Title: Ventral dentate gyrus proteome in home-cage control mice (rows 1–461 of 3692)

The dentate gyrus of the ventral hippocampus was separated from CA1 and CA3 of adult C57BL/6J mice, pooling both hemispheres per animal. The mice were non-stressed controls that remained in their home cage after a day of single housing. Proteins were measured by label-free data-independent acquisition mass spectrometry.

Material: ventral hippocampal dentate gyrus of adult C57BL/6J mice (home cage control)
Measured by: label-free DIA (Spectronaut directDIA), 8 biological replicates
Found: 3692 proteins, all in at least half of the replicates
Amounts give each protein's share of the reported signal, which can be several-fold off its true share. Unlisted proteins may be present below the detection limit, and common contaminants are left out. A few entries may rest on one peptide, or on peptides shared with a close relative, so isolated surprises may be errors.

Pkm (Pyruvate kinase PKM): 1.7%; Atp5f1a (ATP synthase F(1) complex subunit alpha, mitochondrial): 1.6%; Gapdh (Glyceraldehyde-3-phosphate dehydrogenase): 1.5%; H4c1 (Histone H4): 1.4%; Ywhaz (14-3-3 protein zeta/delta): 1.2%; Camk2a (Calcium/calmodulin-dependent protein kinase type II subunit alpha): 1.2%; Dpysl2 (Dihydropyrimidinase-related protein 2): 1.2%; Mdh2 (Malate dehydrogenase, mitochondrial): 1.1%; Aldoa (Fructose-bisphosphate aldolase A): 1%.
Atp1b1 (Sodium/potassium-transporting ATPase subunit beta-1): 0.99%; Slc25a4 (ADP/ATP translocase 1): 0.87%; Atp5f1b (ATP synthase F(1) complex catalytic subunit beta, mitochondrial): 0.78%; Mdh1 (Malate dehydrogenase, cytoplasmic): 0.77%; Slc1a2 (Excitatory amino acid transporter 2): 0.75%; Thy1 (Thy-1 membrane glycoprotein): 0.74%; Hspa8 (Heat shock cognate 71 kDa protein): 0.73%; Nsf (Vesicle-fusing ATPase): 0.71%; Cltc (Clathrin heavy chain 1): 0.65%.
Gnao1 (Guanine nucleotide-binding protein G(o) subunit alpha): 0.63%; Ckb (Creatine kinase B-type): 0.63%; Atp1a3 (Sodium/potassium-transporting ATPase subunit alpha-3): 0.6%; Gpm6a (Neuronal membrane glycoprotein M6-a): 0.59%; Tpi1 (Triosephosphate isomerase): 0.58%; Eno1 (Alpha-enolase): 0.57%; Syn2 (Synapsin-2): 0.54%; Hba (Hemoglobin subunit alpha): 0.53%; Syp (Synaptophysin): 0.52%.
Tubb4b (Tubulin beta-4B chain): 0.49%; Vdac1 (Non-selective voltage-gated ion channel VDAC1): 0.47%; Tubb5 (Tubulin beta-5 chain): 0.47%; Rab3a (Ras-related protein Rab-3A): 0.47%; Eno2 (Gamma-enolase): 0.47%; Got1 (Aspartate aminotransferase, cytoplasmic): 0.44%; Syn1 (Synapsin-1): 0.43%; Gnb1 (Guanine nucleotide-binding protein G(I)/G(S)/G(T) subunit beta-1): 0.43%; Pebp1 (Phosphatidylethanolamine-binding protein 1): 0.4%.
Pdha1 (Pyruvate dehydrogenase E1 component subunit alpha, somatic form, mitochondrial): 0.4%; Slc25a5 (ADP/ATP translocase 2): 0.4%; Mtco2 (Cytochrome c oxidase subunit 2): 0.4%; Hsp90ab1 (Heat shock protein HSP 90-beta): 0.4%; Aco2 (Aconitate hydratase, mitochondrial): 0.39%; Cox4i1 (Cytochrome c oxidase subunit 4 isoform 1, mitochondrial): 0.38%; Cs (Citrate synthase, mitochondrial): 0.37%; Got2 (Aspartate aminotransferase, mitochondrial): 0.35%; Ckmt1 (Creatine kinase U-type, mitochondrial): 0.33%.
Atp1a1 (Sodium/potassium-transporting ATPase subunit alpha-1): 0.33%; Uchl1 (Ubiquitin carboxyl-terminal hydrolase isozyme L1): 0.33%; Pgam1 (Phosphoglycerate mutase 1): 0.33%; Atp6v1a (V-type proton ATPase catalytic subunit A): 0.32%; Ldha (L-lactate dehydrogenase A chain): 0.31%; Stxbp1 (Syntaxin-binding protein 1): 0.31%; Ywhae (14-3-3 protein epsilon): 0.31%; Aldoc (Fructose-bisphosphate aldolase C): 0.29%; Atp5po (ATP synthase peripheral stalk subunit OSCP, mitochondrial): 0.29%.
Prdx5 (Peroxiredoxin-5, mitochondrial): 0.28%; Slc1a3 (Excitatory amino acid transporter 1): 0.28%; Idh3a (Isocitrate dehydrogenase [NAD] subunit alpha, mitochondrial): 0.28%; Ppia (Peptidyl-prolyl cis-trans isomerase A): 0.27%; Syngr3 (Synaptogyrin-3): 0.27%; Crym (Ketimine reductase mu-crystallin): 0.27%; Hk1 (Hexokinase-1): 0.27%; Tubb2a (Tubulin beta-2A chain): 0.27%; Glul (Glutamine synthetase): 0.26%.
Atp6v1b2 (V-type proton ATPase subunit B, brain isoform): 0.26%; Atp6v0a1 (V-type proton ATPase 116 kDa subunit a 1): 0.25%; Ggt7 (Glutathione hydrolase 7): 0.25%; Slc25a3 (Solute carrier family 25 member 3): 0.25%; Ppp3ca (Protein phosphatase 3 catalytic subunit alpha): 0.25%; Plp1 (Myelin proteolipid protein): 0.24%; Mbp (Myelin basic protein): 0.23%; Gpi (Glucose-6-phosphate isomerase): 0.23%; Gnb2 (Guanine nucleotide-binding protein G(I)/G(S)/G(T) subunit beta-2): 0.23%.
Pgk1 (Phosphoglycerate kinase 1): 0.22%; Atp1a2 (Sodium/potassium-transporting ATPase subunit alpha-2): 0.22%; Tubb1 (Tubulin beta-1 chain): 0.22%; Hnrnpa2b1 (Heterogeneous nuclear ribonucleoproteins A2/B1): 0.22%; Tubb4a (Tubulin beta-4A chain): 0.22%; Atp6v0d1 (V-type proton ATPase subunit d 1): 0.21%; Cycs (Cytochrome c, somatic): 0.21%; Map2 (Microtubule-associated protein 2): 0.21%; Sptan1 (Spectrin alpha chain, non-erythrocytic 1): 0.21%.
Vdac2 (Non-selective voltage-gated ion channel VDAC2): 0.21%; Atp6v1e1 (V-type proton ATPase subunit E 1): 0.21%; Dlat (Dihydrolipoyllysine-residue acetyltransferase component of pyruvate dehydrogenase complex, mitochondrial): 0.21%; Crmp1 (Dihydropyrimidinase-related protein 1): 0.2%; Dnm1 (Dynamin-1): 0.2%; Ldhb (L-lactate dehydrogenase B chain): 0.2%; Prdx6 (Peroxiredoxin-6): 0.2%; Pdhb (Pyruvate dehydrogenase E1 component subunit beta, mitochondrial): 0.2%; Ncdn (Neurochondrin): 0.19%.
Pde1a (Dual specificity calcium/calmodulin-dependent 3',5'-cyclic nucleotide phosphodiesterase 1A): 0.19%; Uqcrc1 (Cytochrome b-c1 complex subunit 1, mitochondrial): 0.18%; Mif (Macrophage migration inhibitory factor): 0.18%; Ndufa4 (Cytochrome c oxidase subunit NDUFA4): 0.18%; Glud1 (Glutamate dehydrogenase 1, mitochondrial): 0.18%; Syt1 (Synaptotagmin-1): 0.18%; Cntn1 (Contactin-1): 0.18%; Ywhag (14-3-3 protein gamma): 0.17%; Ncam1 (Neural cell adhesion molecule 1): 0.17%.
Syngr1 (Synaptogyrin-1): 0.17%; Kiaa1671 (Uncharacterized protein KIAA1671): 0.17%; Atp2b1 (Plasma membrane calcium-transporting ATPase 1): 0.17%; Ywhah (14-3-3 protein eta): 0.17%; Gdi1 (Rab GDP dissociation inhibitor alpha): 0.17%; Camk2b (Calcium/calmodulin-dependent protein kinase type II subunit beta): 0.17%; Hsp90aa1 (Heat shock protein HSP 90-alpha): 0.16%; Prdx2 (Peroxiredoxin-2): 0.16%; Pfn1 (Profilin-1): 0.16%.
Sucla2 (Succinate--CoA ligase [ADP-forming] subunit beta, mitochondrial): 0.16%; Uba1 (Ubiquitin-like modifier-activating enzyme 1): 0.16%; Atp5f1c (ATP synthase F(1) complex subunit gamma, mitochondrial): 0.16%; Gfap (Glial fibrillary acidic protein): 0.16%; Icam5 (Intercellular adhesion molecule 5): 0.16%; Cyc1 (Cytochrome c1, heme protein, mitochondrial): 0.16%; Basp1 (Brain acid soluble protein 1): 0.16%; Hbb-b1 (Hemoglobin subunit beta-1): 0.16%; Hnrnpk (Heterogeneous nuclear ribonucleoprotein K): 0.15%.
Dld (Dihydrolipoyl dehydrogenase, mitochondrial): 0.15%; Rps2 (Small ribosomal subunit protein uS5): 0.15%; Ywhab (14-3-3 protein beta/alpha): 0.15%; Sv2a (Synaptic vesicle glycoprotein 2A): 0.15%; Cox5b (Cytochrome c oxidase subunit 5B, mitochondrial): 0.15%; Sptbn1 (Spectrin beta chain, non-erythrocytic 1): 0.15%; Gstm1 (Glutathione S-transferase Mu 1): 0.15%; Hspd1 (60 kDa heat shock protein, mitochondrial): 0.14%; Tubb6 (Tubulin beta-6 chain): 0.14%.
Pacsin1 (Protein kinase C and casein kinase substrate in neurons protein 1): 0.14%; Ndufs1 (NADH-ubiquinone oxidoreductase 75 kDa subunit, mitochondrial): 0.14%; Atp5me (ATP synthase F(0) complex subunit e, mitochondrial): 0.14%; Stx1b (Syntaxin-1B): 0.14%; Lsamp (Limbic system-associated membrane protein): 0.14%; Camk2d (Calcium/calmodulin-dependent protein kinase type II subunit delta): 0.14%; Vcp (Transitional endoplasmic reticulum ATPase): 0.14%; Mapt (Microtubule-associated protein tau): 0.14%; Sncb (Beta-synuclein): 0.14%.
Ap2b1 (AP-2 complex subunit beta): 0.14%; Hspa9 (Stress-70 protein, mitochondrial): 0.14%; Bcan (Brevican core protein): 0.14%; Sod1 (Superoxide dismutase [Cu-Zn]): 0.13%; Slc25a12 (Electrogenic aspartate/glutamate antiporter SLC25A12, mitochondrial): 0.13%; Vamp2 (Vesicle-associated membrane protein 2): 0.13%; Tubb2b (Tubulin beta-2B chain): 0.13%, found in 7 of 8; Amph (Amphiphysin): 0.13%; Arpc1a (Actin-related protein 2/3 complex subunit 1A): 0.13%.
Abat (4-aminobutyrate aminotransferase, mitochondrial): 0.13%; Capzb (F-actin-capping protein subunit beta): 0.13%; Wdr1 (WD repeat-containing protein 1): 0.13%; Ppp3r1 (Calcineurin subunit B type 1): 0.13%; Cox6b1 (Cytochrome c oxidase subunit 6B1): 0.13%; Mapk1 (Mitogen-activated protein kinase 1): 0.13%; Septin5 (Septin-5): 0.13%; Ywhaq (14-3-3 protein theta): 0.12%; Hspe1 (10 kDa heat shock protein, mitochondrial): 0.12%.
Atp5mf (ATP synthase F(0) complex subunit f, mitochondrial): 0.12%; Ak1 (Adenylate kinase isoenzyme 1): 0.12%; Tubb3 (Tubulin beta-3 chain): 0.12%; Slc3a2 (Amino acid transporter heavy chain SLC3A2): 0.12%; Ap2m1 (AP-2 complex subunit mu): 0.12%; Arpc3 (Actin-related protein 2/3 complex subunit 3): 0.12%; Prdx1 (Peroxiredoxin-1): 0.12%; Cfl1 (Cofilin-1): 0.12%; Acat1 (Acetyl-CoA acetyltransferase, mitochondrial): 0.12%.
Syt5 (Synaptotagmin-5): 0.12%; Map1a (Microtubule-associated protein 1A): 0.12%; Aldh5a1 (Succinate-semialdehyde dehydrogenase, mitochondrial): 0.12%; Vdac3 (Non-selective voltage-gated ion channel VDAC3): 0.12%; Napg (Gamma-soluble NSF attachment protein): 0.12%; Atp5pd (ATP synthase peripheral stalk subunit d, mitochondrial): 0.12%; Actr3 (Actin-related protein 3): 0.12%; Nutf2 (Nuclear transport factor 2): 0.12%; Tppp (Tubulin polymerization-promoting protein): 0.11%.
Ube2n (Ubiquitin-conjugating enzyme E2 N): 0.11%; Ap2a1 (AP-2 complex subunit alpha-1): 0.11%; Nptn (Neuroplastin): 0.11%; Vsnl1 (Visinin-like protein 1): 0.11%; Atp5mg (ATP synthase F(0) complex subunit g, mitochondrial): 0.11%; Hint1 (Adenosine 5'-monophosphoramidase HINT1): 0.11%; Sdha (Succinate dehydrogenase [ubiquinone] flavoprotein subunit, mitochondrial): 0.11%; Septin7 (Septin-7): 0.11%; Coro1a (Coronin-1A): 0.11%.
Ptprz1 (Receptor-type tyrosine-protein phosphatase zeta): 0.11%; Snap25 (Synaptosomal-associated protein 25): 0.11%; Scamp5 (Secretory carrier-associated membrane protein 5): 0.1%; Sh3gl3 (Endophilin-A3): 0.1%; Phb1 (Prohibitin 1): 0.1%; Gstp1 (Glutathione S-transferase P 1): 0.1%; Capza2 (F-actin-capping protein subunit alpha-2): 0.1%; Sod2 (Superoxide dismutase [Mn], mitochondrial): 0.1%; Calr (Calreticulin): 0.1%.
Add1 (Alpha-adducin): 0.1%; Napb (Beta-soluble NSF attachment protein): 0.1%; Camkv (CaM kinase-like vesicle-associated protein): 0.1%; Uqcrc2 (Cytochrome b-c1 complex subunit 2, mitochondrial): 0.1%; Alb (Albumin): 0.1%; Dlst (Dihydrolipoyllysine-residue succinyltransferase component of 2-oxoglutarate dehydrogenase complex, mitochondrial): 0.1%; Cox6c (Cytochrome c oxidase subunit 6C): 0.1%; H1-4 (Histone H1.4): 0.098%; Rtn1 (Reticulon-1): 0.097%.
Sdhb (Succinate dehydrogenase [ubiquinone] iron-sulfur subunit, mitochondrial): 0.096%; Map1b (Microtubule-associated protein 1B): 0.096%; Synj1 (Synaptojanin-1): 0.095%; Cox5a (Cytochrome c oxidase subunit 5A, mitochondrial): 0.095%; Ppp2r1a (Serine/threonine-protein phosphatase 2A 65 kDa regulatory subunit A alpha isoform): 0.095%; Prkcg (Protein kinase C gamma type): 0.095%; Gda (Guanine deaminase): 0.095%; Gpd2 (Glycerol-3-phosphate dehydrogenase, mitochondrial): 0.094%; Fscn1 (Fascin): 0.094%.
Idh3g (Isocitrate dehydrogenase [NAD] subunit gamma 1, mitochondrial): 0.093%; Tnr (Tenascin-R): 0.092%; Prdx3 (Thioredoxin-dependent peroxide reductase, mitochondrial): 0.092%; Pdia3 (Protein disulfide-isomerase A3): 0.091%; Cplx2 (Complexin-2): 0.091%; Dynll2 (Dynein light chain 2, cytoplasmic): 0.091%; Tkt (Transketolase): 0.089%; Uqcrq (Cytochrome b-c1 complex subunit 8): 0.088%; Tufm (Elongation factor Tu, mitochondrial): 0.088%.
Ttc7b (Tetratricopeptide repeat protein 7B): 0.087%; Pygb (Glycogen phosphorylase, brain form): 0.086%; Rac1 (Ras-related C3 botulinum toxin substrate 1): 0.086%; Oxct1 (Succinyl-CoA:3-ketoacid coenzyme A transferase 1, mitochondrial): 0.085%; Arpc5l (Actin-related protein 2/3 complex subunit 5-like protein): 0.085%; Ptprs (Receptor-type tyrosine-protein phosphatase S): 0.084%; Cox7a2 (Cytochrome c oxidase subunit 7A2, mitochondrial): 0.084%; Ndufa10 (NADH dehydrogenase [ubiquinone] 1 alpha subcomplex subunit 10, mitochondrial): 0.084%; Sfxn3 (Sideroflexin-3): 0.083%.
Cnp (2',3'-cyclic-nucleotide 3'-phosphodiesterase): 0.082%; Pdxp (Chronophin): 0.082%; Clta (Clathrin light chain A): 0.081%; Slc12a5 (Solute carrier family 12 member 5): 0.081%; Septin3 (Neuronal-specific septin-3): 0.08%; Slc25a22 (Mitochondrial glutamate carrier 1): 0.08%; Arpc4 (Actin-related protein 2/3 complex subunit 4): 0.08%; Pfn2 (Profilin-2): 0.08%; Arpc2 (Actin-related protein 2/3 complex subunit 2): 0.08%.
Phf24 (PHD finger protein 24): 0.079%; Cct3 (T-complex protein 1 subunit gamma): 0.079%; Uqcrb (Cytochrome b-c1 complex subunit 7): 0.079%; Omg (Oligodendrocyte-myelin glycoprotein): 0.078%; Cbr1 (Carbonyl reductase [NADPH] 1): 0.078%; Ptges3 (Prostaglandin E synthase 3): 0.078%; Fh (Fumarate hydratase, mitochondrial): 0.077%; Cpne6 (Copine-6): 0.077%; Park7 (Parkinson disease protein 7 homolog): 0.076%.
Ndufs3 (NADH dehydrogenase [ubiquinone] iron-sulfur protein 3, mitochondrial): 0.076%; Impa1 (Inositol monophosphatase 1): 0.076%; Tagln3 (Transgelin-3): 0.075%; Ap2a2 (AP-2 complex subunit alpha-2): 0.075%; Ncan (Neurocan core protein): 0.075%; Gria1 (Glutamate receptor 1): 0.075%; Bin1 (Myc box-dependent-interacting protein 1): 0.074%; Apoe (Apolipoprotein E): 0.074%; Ogdh (2-oxoglutarate dehydrogenase complex component E1): 0.074%.
Ap2s1 (AP-2 complex subunit sigma): 0.073%; Mtatp8 (ATP synthase F(0) complex subunit 8): 0.073%; Ran (GTP-binding nuclear protein Ran): 0.073%; Pcsk1n (ProSAAS): 0.073%; Gpm6b (Neuronal membrane glycoprotein M6-b): 0.072%; Cisd1 (CDGSH iron-sulfur domain-containing protein 1): 0.071%; Napa (Alpha-soluble NSF attachment protein): 0.071%; Rtn4 (Reticulon-4): 0.071%; Syngap1 (Ras/Rap GTPase-activating protein SynGAP): 0.071%.
Hspa2 (Heat shock-related 70 kDa protein 2): 0.071%; Esd (S-formylglutathione hydrolase): 0.07%; Map2k1 (Dual specificity mitogen-activated protein kinase kinase 1): 0.07%; Hnrnpu (Heterogeneous nuclear ribonucleoprotein U): 0.07%; Pcbp1 (Poly(rC)-binding protein 1): 0.07%; Actr2 (Actin-related protein 2): 0.07%; Dpysl3 (Dihydropyrimidinase-related protein 3): 0.069%; Uqcrfs1 (Cytochrome b-c1 complex subunit Rieske, mitochondrial): 0.069%; Ndufv1 (NADH dehydrogenase [ubiquinone] flavoprotein 1, mitochondrial): 0.069%.
Cyfip2 (Cytoplasmic FMR1-interacting protein 2): 0.068%; Hsp90b1 (Endoplasmin): 0.068%; Slc2a3 (Solute carrier family 2, facilitated glucose transporter member 3): 0.068%; Vamp1 (Vesicle-associated membrane protein 1): 0.068%; Rab7a (Ras-related protein Rab-7a): 0.067%; Stip1 (Stress-induced-phosphoprotein 1): 0.067%; Palm (Paralemmin-1): 0.067%; Mrpl46 (Large ribosomal subunit protein mL46): 0.067%; Rab3d (Ras-related protein Rab-3D): 0.067%, found in 7 of 8.
Homer1 (Homer protein homolog 1): 0.066%; Glo1 (Lactoylglutathione lyase): 0.066%; Hspa4 (Heat shock 70 kDa protein 4): 0.065%; Ly6h (Lymphocyte antigen 6H): 0.065%; Cotl1 (Coactosin-like protein): 0.065%; Cltb (Clathrin light chain B): 0.065%; Ndufb4 (NADH dehydrogenase [ubiquinone] 1 beta subcomplex subunit 4): 0.065%; Phgdh (D-3-phosphoglycerate dehydrogenase): 0.065%; Tpm3 (Tropomyosin alpha-3 chain): 0.065%.
Rpl18 (Large ribosomal subunit protein eL18): 0.065%; Atp6v1d (V-type proton ATPase subunit D): 0.065%; Cct8 (T-complex protein 1 subunit theta): 0.065%; Psap (Prosaposin): 0.064%; Mapre3 (Microtubule-associated protein RP/EB family member 3): 0.064%; Cttn (Src substrate cortactin): 0.063%; Hspa12a (Heat shock 70 kDa protein 12A): 0.063%; Atp2a2 (Sarcoplasmic/endoplasmic reticulum calcium ATPase 2): 0.063%; Ndrg2 (Protein NDRG2): 0.063%.
Map6 (Microtubule-associated protein 6): 0.063%; Npepps (Puromycin-sensitive aminopeptidase): 0.063%; Gls (Glutaminase kidney isoform, mitochondrial): 0.063%; Gstm5 (Glutathione S-transferase Mu 5): 0.063%; Necap1 (Adaptin ear-binding coat-associated protein 1): 0.062%; Myo5a (Unconventional myosin-Va): 0.062%; Snap91 (Clathrin coat assembly protein AP180): 0.062%; Rpsa (Small ribosomal subunit protein uS2): 0.062%; Dnajc6 (Auxilin): 0.062%.
Gatd3 (Glutamine amidotransferase-like class 1 domain-containing protein 3, mitochondrial): 0.062%; Pura (Transcriptional activator protein Pur-alpha): 0.062%; Acot13 (Acyl-coenzyme A thioesterase 13): 0.062%; Slc17a7 (Vesicular glutamate transporter 1): 0.061%; Suclg1 (Succinate--CoA ligase [ADP/GDP-forming] subunit alpha, mitochondrial): 0.061%; Cmpk1 (UMP-CMP kinase): 0.061%; Ndufa13 (NADH dehydrogenase [ubiquinone] 1 alpha subcomplex subunit 13): 0.061%; Snca (Alpha-synuclein): 0.06%; Rtn3 (Reticulon-3): 0.06%.
Dstn (Destrin): 0.06%; Bdh1 (D-beta-hydroxybutyrate dehydrogenase, mitochondrial): 0.06%; Immt (MICOS complex subunit Mic60): 0.06%; Eef2 (Elongation factor 2): 0.06%; Hnrnpd (Heterogeneous nuclear ribonucleoprotein D0): 0.059%; Cd81 (CD81 antigen): 0.059%; Pi4ka (Phosphatidylinositol 4-kinase alpha): 0.059%; Gria2 (Glutamate receptor 2): 0.059%; Hspa5 (Endoplasmic reticulum chaperone BiP): 0.059%.
Ntm (Neurotrimin): 0.059%; Plec (Plectin): 0.059%; Ndufb11 (NADH dehydrogenase [ubiquinone] 1 beta subcomplex subunit 11, mitochondrial): 0.059%; Dbn1 (Drebrin): 0.058%; Gnal (Guanine nucleotide-binding protein G(olf) subunit alpha): 0.058%; Ndufs2 (NADH dehydrogenase [ubiquinone] iron-sulfur protein 2, mitochondrial): 0.058%; Hpcal4 (Hippocalcin-like protein 4): 0.058%; Dpysl4 (Dihydropyrimidinase-related protein 4): 0.058%; Ina (Alpha-internexin): 0.058%.
Hapln1 (Hyaluronan and proteoglycan link protein 1): 0.058%; Auh (Methylglutaconyl-CoA hydratase, mitochondrial): 0.058%; Dync1h1 (Cytoplasmic dynein 1 heavy chain 1): 0.058%; Cap1 (Adenylyl cyclase-associated protein 1): 0.057%; Hspa4l (Heat shock 70 kDa protein 4L): 0.057%; Cadm2 (Cell adhesion molecule 2): 0.057%; Skp1 (S-phase kinase-associated protein 1): 0.057%; Eef1a2 (Elongation factor 1-alpha 2): 0.057%; Phb2 (Prohibitin-2): 0.057%.
Wasf1 (Actin-binding protein WASF1): 0.057%; Cnrip1 (CB1 cannabinoid receptor-interacting protein 1): 0.057%; Cadps (Calcium-dependent secretion activator 1): 0.056%; Hsph1 (Heat shock protein 105 kDa): 0.055%; Nfasc (Neurofascin): 0.055%; Psma4 (Proteasome subunit alpha type-4): 0.055%; Ndufb10 (NADH dehydrogenase [ubiquinone] 1 beta subcomplex subunit 10): 0.055%; Rps25 (Small ribosomal subunit protein eS25): 0.054%; Slc25a11 (Mitochondrial 2-oxoglutarate/malate carrier protein): 0.054%.
Anks1b (Ankyrin repeat and sterile alpha motif domain-containing protein 1B): 0.054%; Arhgap1 (Rho GTPase-activating protein 1): 0.054%; Rhob (Rho-related GTP-binding protein RhoB): 0.054%; Slc8a2 (Sodium/calcium exchanger 2): 0.053%; Atp6v1c1 (V-type proton ATPase subunit C 1): 0.053%; Etfb (Electron transfer flavoprotein subunit beta): 0.053%; Cct2 (T-complex protein 1 subunit beta): 0.053%; Sirpa (Tyrosine-protein phosphatase non-receptor type substrate 1): 0.053%; Add2 (Beta-adducin): 0.053%.
Eef1g (Elongation factor 1-gamma): 0.053%; Rab3c (Ras-related protein Rab-3C): 0.053%; Aak1 (AP2-associated protein kinase 1): 0.052%; Hnrnpa3 (Heterogeneous nuclear ribonucleoprotein A3): 0.052%; Rpl27a (Large ribosomal subunit protein uL15): 0.052%; Ptpa (Serine/threonine-protein phosphatase 2A activator): 0.051%; Cacna2d1 (Voltage-dependent calcium channel subunit alpha-2/delta-1): 0.051%; Hnrnpc (Heterogeneous nuclear ribonucleoproteins C1/C2): 0.051%; Canx (Calnexin): 0.051%.
Oxr1 (Oxidation resistance protein 1): 0.051%; Usp5 (Ubiquitin carboxyl-terminal hydrolase 5): 0.051%; Actn1 (Alpha-actinin-1): 0.051%; Ak3 (GTP:AMP phosphotransferase AK3, mitochondrial): 0.05%; Git1 (ARF GTPase-activating protein GIT1): 0.05%; Rack1 (Small ribosomal subunit protein RACK1): 0.05%; Otub1 (Ubiquitin thioesterase OTUB1): 0.05%; Igsf8 (Immunoglobulin superfamily member 8): 0.05%; Sv2b (Synaptic vesicle glycoprotein 2B): 0.05%.
Tomm70 (Mitochondrial import receptor subunit TOM70): 0.049%; Oplah (5-oxoprolinase): 0.049%; Fkbp1a (Peptidyl-prolyl cis-trans isomerase FKBP1A): 0.049%; Naxe (NAD(P)H-hydrate epimerase): 0.048%; Gphn (Gephyrin): 0.048%; Cand1 (Cullin-associated NEDD8-dissociated protein 1): 0.048%; Ndufv2 (NADH dehydrogenase [ubiquinone] flavoprotein 2, mitochondrial): 0.048%; Eef1a1 (Elongation factor 1-alpha 1): 0.048%; Atp2b2 (Plasma membrane calcium-transporting ATPase 2): 0.048%.
Ndufs8 (NADH dehydrogenase [ubiquinone] iron-sulfur protein 8, mitochondrial): 0.048%; Atp1b2 (Sodium/potassium-transporting ATPase subunit beta-2): 0.048%; Rps13 (Small ribosomal subunit protein uS15): 0.048%; Ppp1r7 (Protein phosphatase 1 regulatory subunit 7): 0.047%; Ogt (UDP-N-acetylglucosamine--peptide N-acetylglucosaminyltransferase 110 kDa subunit): 0.047%; Aldh2 (Aldehyde dehydrogenase, mitochondrial): 0.047%; Nipsnap1 (Protein NipSnap homolog 1): 0.047%; Rgs17 (Regulator of G-protein signaling 17): 0.047%; Pfkp (ATP-dependent 6-phosphofructokinase, platelet type): 0.047%.
Pc (Pyruvate carboxylase, mitochondrial): 0.047%; Slc6a1 (Sodium- and chloride-dependent GABA transporter 1): 0.047%; Ryr2 (Ryanodine receptor 2): 0.046%; Rps14 (Small ribosomal subunit protein uS11): 0.046%; Nme1 (Nucleoside diphosphate kinase A): 0.046%; Atp5mk (ATP synthase F(0) complex subunit k, mitochondrial): 0.046%; Ca2 (Carbonic anhydrase 2): 0.046%; Gdi2 (Rab GDP dissociation inhibitor beta): 0.046%; Sh3glb2 (Endophilin-B2): 0.046%.
Gsk3b (Glycogen synthase kinase-3 beta): 0.046%; Rps18 (Small ribosomal subunit protein uS13): 0.045%; Myl12b (Myosin regulatory light chain 12B): 0.045%; Gnai1 (Guanine nucleotide-binding protein G(i) subunit alpha-1): 0.045%; Gnaz (Guanine nucleotide-binding protein G(z) subunit alpha): 0.045%; Prkcb (Protein kinase C beta type): 0.045%; Kpnb1 (Importin subunit beta-1): 0.045%; Plcb1 (1-phosphatidylinositol 4,5-bisphosphate phosphodiesterase beta-1): 0.044%; Pgp (Glycerol-3-phosphate phosphatase): 0.044%.
Rps9 (Small ribosomal subunit protein uS4): 0.044%; Nckap1 (Nck-associated protein 1): 0.044%; Dclk1 (Serine/threonine-protein kinase DCLK1): 0.044%; Atp6v1f (V-type proton ATPase subunit F): 0.044%; Epb41l3 (Band 4.1-like protein 3): 0.044%; Psma1 (Proteasome subunit alpha type-1): 0.043%; Anxa6 (Annexin A6): 0.043%; Rab1a (Ras-related protein Rab-1A): 0.043%; Slc4a4 (Electrogenic sodium bicarbonate cotransporter 1): 0.043%.
Acot7 (Cytosolic acyl coenzyme A thioester hydrolase): 0.043%; Asrgl1 (Isoaspartyl peptidase/L-asparaginase): 0.043%; Gsto1 (Glutathione S-transferase omega-1): 0.043%; Rps6 (Small ribosomal subunit protein eS6): 0.043%; Sfxn1 (Sideroflexin-1): 0.042%; Rps4x (Small ribosomal subunit protein eS4): 0.042%; Nherf1 (Na(+)/H(+) exchange regulatory cofactor NHE-RF1): 0.042%; Psmb6 (Proteasome subunit beta type-6): 0.042%; Nme2 (Nucleoside diphosphate kinase B): 0.042%.
Tmod2 (Tropomodulin-2): 0.042%; Pfkm (ATP-dependent 6-phosphofructokinase, muscle type): 0.042%; Synpr (Synaptoporin): 0.042%; Cdc42 (Cell division control protein 42 homolog): 0.042%; Pgm1 (Phosphoglucomutase-1): 0.042%; Dmtn (Dematin): 0.042%; St13 (Hsc70-interacting protein): 0.041%; Rufy3 (Protein RUFY3): 0.041%; Rab14 (Ras-related protein Rab-14): 0.041%.
Rpl6 (Large ribosomal subunit protein eL6): 0.041%; Hadhb (Trifunctional enzyme subunit beta, mitochondrial): 0.041%; Ndufb3 (NADH dehydrogenase [ubiquinone] 1 beta subcomplex subunit 3): 0.041%; Akr1b1 (Aldo-keto reductase family 1 member B1): 0.041%; Atp5pb (ATP synthase peripheral stalk subunit b, mitochondrial): 0.041%; Samm50 (Sorting and assembly machinery component 50 homolog): 0.041%; Ppp3cb (Serine/threonine-protein phosphatase 2B catalytic subunit beta isoform): 0.041%; Slc6a17 (Sodium-dependent neutral amino acid transporter SLC6A17): 0.04%; Gpd1l (Glycerol-3-phosphate dehydrogenase 1-like protein): 0.04%.
Lin7a (Protein lin-7 homolog A): 0.04%; Sfxn5 (Sideroflexin-5): 0.04%; Dnaja2 (DnaJ homolog subfamily A member 2): 0.04%; Cfl2 (Cofilin-2): 0.04%; Ahsa1 (Activator of 90 kDa heat shock protein ATPase homolog 1): 0.04%; Cndp2 (Cytosolic non-specific dipeptidase): 0.04%; Ap3b2 (AP-3 complex subunit beta-2): 0.04%; Calb2 (Calretinin): 0.04%; Syncrip (Heterogeneous nuclear ribonucleoprotein Q): 0.04%.
Nipsnap2 (Protein NipSnap homolog 2): 0.04%; Echs1 (Enoyl-CoA hydratase, mitochondrial): 0.039%.

Energy metabolism enzymes, histone H4 and CaMKII alpha lead the list, while the myelin proteins do not reach its upper part. Presynaptic proteins (synapsin-2, synaptophysin, Rab3A) and the astrocytic glutamate transporter EAAT2 are prominent, and hemoglobin alpha reflects blood in the tissue.